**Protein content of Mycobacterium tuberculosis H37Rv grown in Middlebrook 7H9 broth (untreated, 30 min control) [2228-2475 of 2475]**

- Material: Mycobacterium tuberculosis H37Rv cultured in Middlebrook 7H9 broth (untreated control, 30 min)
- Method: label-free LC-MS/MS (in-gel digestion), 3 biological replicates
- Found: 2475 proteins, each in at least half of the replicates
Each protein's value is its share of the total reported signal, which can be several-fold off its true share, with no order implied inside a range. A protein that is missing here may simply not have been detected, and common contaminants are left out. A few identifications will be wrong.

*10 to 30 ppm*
- amiD, Putative amidase AmiD [P9WQ93]
- chsH1, 3-oxo-4,17-pregnadiene-20-carboxyl-CoA hydratase beta subunit [I6XHI0]
- cobM, Precorrin-4 C(11)-methyltransferase [P9WGB1]
- cyp143, Cytochrome P450 143 [P9WPL3]
- echA20, (7aS)-7a-methyl-1,5-dioxo-2,3,5,6,7,7a-hexahydro-1H-indene-carboxyl-CoA hydrolase [I6Y3U6]
- esxN/esxV/esxI, ESAT-6-like protein EsxN [P9WNJ3]
- fadE13, Probable acyl-CoA dehydrogenase FadE13 [O86319]
- fadE29, Acyl-CoA dehydrogenase FadE29 [P71858]
- fdhD, Sulfur carrier protein FdhD [P9WNF1]
- galE3, Probable UDP-glucose 4-epimerase GalE3 (Galactowaldenase) (UDP-galactose 4-epimerase) (Uridine diphosphate galactose 4-epimerase) (Uridine diphospho-galactose 4-epimerase) [L7N670]
- gca, Possible GDP-mannose 4,6-dehydratase Gca (GDP-D-mannose dehydratase) [O53634]
- glbO, Group 2 truncated hemoglobin GlbO [P9WN23]
- hemW, Heme chaperone HemW [P9WP73]
- hisI, Phosphoribosyl-AMP cyclohydrolase [P9WMM7]
- hsdM, Possible type I restriction/modification system DNA methylase HsdM (M protein) (DNA methyltransferase) [O33298]
- kdpD, Sensor protein KdpD [P9WGL3]
- kstR2, HTH-type transcriptional repressor KstR2 [P9WMB9]
- ligB, DNA ligase B [P9WNV5]
- lipA, Lipoyl synthase [P9WK91]
- lipZ, Putative hydrolase LipZ [P9WLR1]
- lppI, Probable lipoprotein LppI [O53489]
- lpqA, Probable lipoprotein LpqA [I6Y2A3]
- lpqC, Possible esterase lipoprotein LpqC [P96903]
- lpqU, Probable conserved lipoprotein LpqU [P96378]
- lprH, Putative lipoprotein LprH [P9WK43]
- mazE7, Antitoxin MazE7 [P9WJ85]
- mbtA, Salicyl-AMP ligase / salicyl-S-ArCP synthetase [P71716]
- mbtG, L-lysine N6-monooxygenase MbtG [P9WKF7]
- mbtH, Protein MbtH [P9WIP5]
- moeB2, Probable molybdenum cofactor biosynthesis protein MoeB2 (MPT-synthase sulfurylase) (Molybdopterin synthase sulphurylase) [L7N674]
- mptA, Alpha-(1->6)-mannopyranosyltransferase A [O53508]
- mymA, Putative FAD-containing monooxygenase MymA [P9WNF7]
- nei1, Endonuclease 8 1 [P9WNB9]
- oxcA, Probable oxalyl-CoA decarboxylase OxcA [O53639]
- PE15, PE family immunomodulator PE15 [P9WIH1]
- ppdK, Probable pyruvate, phosphate dikinase PpdK [O06579]
- ptpA, Low molecular weight protein-tyrosine phosphatase A [P9WIA1]
- rimM, Ribosome maturation factor RimM [P9WH19]
- Rv0037c, Uncharacterized MFS-type transporter Rv0037c [P9WJY1]
- Rv0051, Probable conserved transmembrane protein [P71708]
- Rv0090, Uncharacterized protein Rv0090 [P9WM71]
- Rv0102, Uncharacterized protein Rv0102 [P9WM63]
- Rv0121c, Conserved protein [O07171]
- Rv0232, Probable transcriptional regulatory protein (Probably TetR/AcrR-family) [P96415]
- Rv0434, Lon N-terminal domain-containing protein [P96280]
- Rv0459, DUF779 domain-containing protein [O53744]
- Rv0494, Uncharacterized HTH-type transcriptional regulator Rv0494 [P9WMG7]
- Rv0498, Uncharacterized protein Rv0498 [P9WKU1]
- Rv0653c, Possible transcriptional regulatory protein (Probably TetR-family) [P96941]
- Rv0743c, DUF6036 domain-containing protein [I6WZ83]
- Rv0770, Uncharacterized oxidoreductase Rv0770 [P9WNY3]
- Rv0804, CAAX prenyl protease 2/Lysostaphin resistance protein A-like domain-containing protein [I6Y4V2]
- Rv0870c, Possible conserved integral membrane protein [I6Y8Z3]
- Rv0876c, Uncharacterized protein Rv0876c [P9WKR5]
- Rv0907, Conserved protein [O05900]
- Rv0987, Uncharacterized ABC transporter permease protein Rv0987 [O53900]
- Rv0998, Acetyltransferase Pat [O05581]
- Rv1050, Probable oxidoreductase [O53398]
- Rv1062, PNPLA domain-containing protein [O53410]
- Rv1209, Conserved protein [O05310]
- Rv1226c, Probable transmembrane protein [O33222]
- Rv1417, Uncharacterized protein Rv1417 [P9WLY1]
- Rv1459c, Alpha-(1->6)-mannopyranosyltransferase Rv1459c [O53150]
- Rv1474c, HTH-type transcriptional repressor Rv1474c [O53165]
- Rv1520, Uncharacterized protein Rv1520 [P9WLV5]
- Rv1576c, Probable PhiRv1 phage protein [O06614]
- Rv1610, Possible conserved membrane protein [O06128]
- Rv1647, Adenylate cyclase (ATP pyrophosphate-lyase) (Adenylyl cyclase) [P94982]
- Rv1817, Possible flavoprotein [Q50616]
- Rv1879, Amidohydrolase-related domain-containing protein [O07751]
- Rv1910c, UPF0098 protein Rv1910c [P9WFN5]
- Rv1922, Probable conserved lipoprotein [P95291]
- Rv2036, Mycothiol-dependent maleylpyruvate isomerase metal-binding domain-containing protein [O53480]
- Rv2102, Uncharacterized protein Rv2102 [O53500]
- Rv2250c, Uncharacterized HTH-type transcriptional regulator Rv2250c [P9WMC5]
- Rv2256c, DUF3145 domain-containing protein [O53530]
- Rv2300c, Probable metallo-hydrolase Rv2300c [P9WLD7]
- Rv2368c, PhoH-like protein [P9WIA3]
- Rv2506, Probable transcriptional regulatory protein (Probably TetR-family) [O06169]
- Rv2617c, Probable transmembrane protein [I6XER9]
- Rv2637, Uncharacterized membrane protein Rv2637 [P9WP07]
- Rv2667, Uncharacterized protein Rv2667 [P9WPC7]
- Rv2708c, DUF3039 domain-containing protein [I6X562]
- Rv2771c, Flavodoxin [O33313]
- Rv2854, Serine aminopeptidase S33 domain-containing protein [O05805]
- Rv2867c, GCN5-related N-acetyltransferase [I6XFI7]
- Rv3335c, Probable conserved integral membrane protein [O53385]
- Rv3398c, (2E,6E)-farnesyl diphosphate synthase [P9WKH1]
- Rv3510c, Conserved protein [I6Y3Q7]
- Rv3603c, Conserved hypothetical alanine and leucine rich protein [O06279]
- Rv3694c, Possible conserved transmembrane protein [O69662]
- Rv3705c, Conserved protein [I6XI06]
- scpA, Segregation and condensation protein A [O33208]
- sepF, Cell division protein SepF [P9WGJ5]
- tatB, Sec-independent protein translocase protein TatB [P9WG99]
- tsaE, tRNA threonylcarbamoyladenosine biosynthesis protein TsaE [P9WFS7]
- uvrC, UvrABC system protein C [P9WFC5]
- vapB35, Antitoxin VapB35 [P9WF17]
- vapB51, Putative antitoxin VapB51 [I6WXS6]
- vapB9, Putative antitoxin VapB9 [P9WJ55]
- vapC28, Ribonuclease VapC28 [P9WF81]
- vapC29, Ribonuclease VapC29 [P9WF79]
- vapC43, Ribonuclease VapC43 [P9WF55]
- vapC47, Ribonuclease VapC47 [P9WF49]
- xerC, Tyrosine recombinase XerC [P9WF35]

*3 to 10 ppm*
- ansP2, L-asparagine permease 2 [P9WQM7]
- arsC, Probable arsenic-transport integral membrane protein ArsC [I6X4W4]
- aspB, Valine--pyruvate aminotransferase [P96847]
- atsF, Possible hydrolase [Q6MX15]
- blaI, Transcriptional regulator BlaI [P9WMJ5]
- caeB, Carboxylesterase B [P9WHR5]
- chp1, SL1278 acyltransferase Chp1 [O07801]
- chsH2, 3-oxo-4,17-pregnadiene-20-carboxyl-CoA hydratase alpha subunit [I6YGF8]
- chsH3, Enoyl-CoA hydratase ChsH3 [Q6MWW2]
- clpS, ATP-dependent Clp protease adapter protein ClpS [P9WPC1]
- cpfC, Coproporphyrin III ferrochelatase [P9WNE3]
- crtB, Phytoene synthase [P9WHP3]
- ctpH, Possible metal cation transporting P-type ATPase CtpH [P96271]
- cyp121, Mycocyclosin synthase [P9WPP7]
- cyp124, Methyl-branched lipid omega-hydroxylase [P9WPP3]
- cyp130, Cytochrome P450 130 [P9WPN5]
- echA18, Probable enoyl-CoA hydratase EchA18 (Enoyl hydrase) (Unsaturated acyl-CoA hydratase) (Crotonase) [O50402]
- epiB, Possible dTDP-glucose 4,6-dehydratase [P72050]
- far, Probable fatty-acid-CoA racemase Far [I6Y8Y0]
- fcoT, (2E)-enoyl-[ACP] glycyltransferase [P9WM67]
- fucA, Possible L-fuculose phosphate aldolase FucA (L-fuculose-1-phosphate aldolase) [P95075]
- lipC, Esterase LipC [P96402]
- lppH, Possible conserved lipoprotein LppH [I6YGJ4]
- lppU, Probable lipoprotein LppU [I6XFA6]
- lpqJ, Probable lipoprotein LpqJ [O06295]
- lspA, Lipoprotein signal peptidase [P9WK99]
- mbtJ, Putative acetyl hydrolase MbtJ [Q79FE8]
- mce1R, Probable transcriptional regulatory protein Mce1R (Probably GntR-family) [Q79G00]
- mce2R, HTH-type transcriptional regulator Mce2R [P9WMG5]
- mddA, Methanethiol S-methyltransferase [O05883]
- mftC, Mycofactocin maturase MftC [P9WJ79]
- mmpS2, Probable transport accessory protein MmpS2 [P9WJT3]
- nadR, Possible transcriptional regulatory protein NadR (Probably AsnC-family) [P96394]
- nucS, Endonuclease NucS [P9WIY5]
- papA5, Phthiocerol/phthiodiolone dimycocerosyl transferase [P9WIN5]
- pknI, Serine/threonine-protein kinase PknI [P9WI69]
- pknL, Serine/threonine-protein kinase PknL [P9WI63]
- plcB, Phospholipase C B [P9WIB3]
- pmmB, Probable phosphomannomutase PmmB (Phosphomannose mutase) [O53360]
- pmt, Polyprenol-phosphate-mannose--protein mannosyltransferase [P9WN05]
- PPE10, PPE family protein PPE10 [P9WI41]
- PPE26, PPE family protein PPE26 [Q79FK6]
- PPE3, Uncharacterized PPE family protein PPE3 [P9WI45]
- PPE38, Uncharacterized PPE family protein PPE38 [P9WHZ9]
- pssA, CDP-diacylglycerol--serine O-phosphatidyltransferase [P9WPG1]
- pstA1, Phosphate transport system permease protein PstA 1 [P9WG11]
- relE, Toxin RelE [O50461]
- rimJ, Ribosomal-protein-alanine acetyltransferase RimJ (Acetylating enzyme for N-terminal of ribosomal protein S5) [O05578]
- rmlD, dTDP-4-dehydrorhamnose reductase [P9WH09]
- rseA, Anti-sigma-E factor RseA [L0T905]
- rsmA, Anti-sigma-M factor RsmA [P9WJ65]
- rubB, Rubredoxin [I6YFL7]
- Rv0010c, Uncharacterized protein Rv0010c [P9WMA3]
- Rv0012, Probable conserved membrane protein [L0T243]
- Rv0027, Uncharacterized protein Rv0027 [P9WM99]
- Rv0063, Possible oxidoreductase [O53608]
- Rv0085, Uncharacterized protein Rv0085 [P9WM75]
- Rv0185, TIGR04338 family metallohydrolase [O07429]
- Rv0197, Possible oxidoreductase [L0T2Z1]
- Rv0205, Putative transport protein Rv0205 [P9WFM5]
- Rv0226c, Probable conserved transmembrane protein [P96408]
- Rv0258c, Tetracyclin repressor-like C-terminal domain-containing protein [P95215]
- Rv0276, ER-bound oxygenase mpaB/mpaB'/Rubber oxygenase catalytic domain-containing protein [O53682]
- Rv0430, DUF3263 domain-containing protein [P96276]
- Rv0477, Uncharacterized protein Rv0477 [P9WKV9]
- Rv0528, Probable conserved transmembrane protein [O06394]
- Rv0628c, Uncharacterized protein Rv0628c [P9WKS7]
- Rv0726c, Putative S-adenosyl-L-methionine-dependent methyltransferase Rv0726c [P9WFI7]
- Rv0771, Possible 4-carboxymuconolactone decarboxylase (CMD) [I6Y4S7]
- Rv0822c, Conserved protein [I6WZI4]
- Rv0945, Uncharacterized oxidoreductase Rv0945 [P9WGR7]
- Rv1186c, Conserved protein [O50442]
- Rv1204c, AAA+ ATPase domain-containing protein [O05305]
- Rv1272c, Fatty acid ABC transporter ATP-binding/permease protein [P9WQJ3]
- Rv1303, Uncharacterized protein Rv1303 [P9WM31]
- Rv1319c, Uncharacterized protein Rv1319c [P9WQ31]
- Rv1337, Uncharacterized protein Rv1337 [P9WM21]
- Rv1366, Uncharacterized protein Rv1366 [P9WLZ5]
- Rv1366A, Conserved protein [V5QQR7]
- Rv1393c, Probable monoxygenase [P71662]
- Rv1405c, Uncharacterized protein Rv1405c [P9WLY7]
- Rv1465, Possible nitrogen fixation related protein [O53156]
- Rv1514c, Uncharacterized glycosyltransferase Rv1514c [P9WMX9]
- Rv1616, Conserved membrane protein [O06133]
- Rv1672c, Probable conserved integral membrane transport protein [O53919]
- Rv1687c, Probable conserved ATP-binding protein ABC transporter [O33189]
- Rv1868, Uncharacterized protein [P95147]
- Rv1883c, Coenzyme Q-binding protein COQ10 START domain-containing protein [O07748]
- Rv1998c, Uncharacterized protein Rv1998c [P9WLN9]
- Rv2016, Uncharacterized protein [O53462]
- Rv2033c, DUF3097 domain-containing protein [O53477]
- Rv2125, PAC2 family protein [O33260]
- Rv2170, GCN5-like protein acetyltransferase Rv2170 [O53504]
- Rv2272, Uncharacterized protein Rv2272 [P9WLF5]
- Rv2325c, Uncharacterized protein Rv2325c [P9WPI7]
- Rv2336, Uncharacterized protein [P95232]
- Rv2488c, Probable transcriptional regulatory protein (LuxR-family) [O53213]
- Rv2570, Uncharacterized protein Rv2570 [P9WL91]
- Rv2576c, Uncharacterized protein Rv2576c [P9WL83]
- Rv2599, Uncharacterized protein Rv2599 [P9WL69]
- Rv2693c, Probable conserved integral membrane alanine and leucine rich protein [I6X548]
- Rv2884, Probable transcriptional regulatory protein [I6X5M3]
- Rv2958c, PGL/p-HBAD biosynthesis glycosyltransferase Rv2958c [P9WFR1]
- Rv2994, Uncharacterized MFS-type transporter Rv2994 [P9WJW7]
- Rv2997, Possible alanine rich dehydrogenase [I6YAU3]
- Rv3007c, Possible oxidoreductase [O53254]
- Rv3054c, NADPH-dependent FMN reductase-like domain-containing protein [P95105]
- Rv3066, Probable transcriptional regulatory protein (Probably DeoR-family) [I6X658]
- Rv3189, Probable NAD(+) phosphorylase Rv3189 [O53335]
- Rv3190c, Restriction endonuclease [O53336]
- Rv3267, Conserved protein (CPSA-related protein) [P96872]
- Rv3271c, Probable conserved integral membrane protein [P96876]
- Rv3403c, Uncharacterized protein Rv3403c [P9WKZ5]
- Rv3525c, Possible siderophore-binding protein [I6YCB9]
- Rv3673c, Possible membrane-anchored thioredoxin-like protein (Thiol-disulfide interchange related protein) [I6YGW6]
- Rv3675, Possible membrane protein [I6YCQ7]
- Rv3677c, Possible hydrolase [I6XHY3]
- Rv3736, Transcriptional regulatory protein (Probably AraC/XylS-family) [O69703]
- Rv3832c, Conserved protein [P96246]
- Rv3839, DUF2470 domain-containing protein [P96239]
- tacA, Antitoxin TacA [O05910]
- tadA, tRNA-specific adenosine deaminase [O69719]
- tsnR, Possible 23S rRNA methyltransferase TsnR [P94978]
- uppS, Decaprenyl diphosphate synthase [P9WFF7]
- vapB11, Antitoxin VapB11 [P9WLU3]
- vapB30, Antitoxin VapB30 [P9WJ35]
- vapB37, Putative antitoxin VapB37 [P9WJ27]
- vapB42, Putative antitoxin VapB42 [P9WJ19]
- vapC2, Ribonuclease VapC2 [P9WFB9]
- wecA, Decaprenyl-phosphate N-acetylglucosaminephosphotransferase [P9WMW5]
- xseB, Exodeoxyribonuclease 7 small subunit [P9WF29]

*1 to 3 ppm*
- acrA1, Possible multi-functional enzyme with acyl-CoA-reductase activity AcrA1 [O50417]
- ansP1, L-asparagine permease 1 [P9WQM9]
- arfB, Uncharacterized membrane protein ArfB [P9WJG7]
- cdsA, Phosphatidate cytidylyltransferase [P9WPF7]
- cyp51, Sterol 14alpha-demethylase [P9WPP9]
- PPE17, PPE family protein PPE17 [P9WI27]
- Rv0021c, Nitronate monooxygenase [P71591]
- Rv0883c, Uncharacterized protein Rv0883c [P9WKQ7]
- Rv1075c, GDSL-like esterase Rv1075c [O53423]
- Rv2723, Uncharacterized membrane protein Rv2723 [P9WG93]
- Rv3605c, Probable conserved secreted protein [O06277]

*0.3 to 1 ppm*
- tatC, Sec-independent protein translocase protein TatC [P9WG97]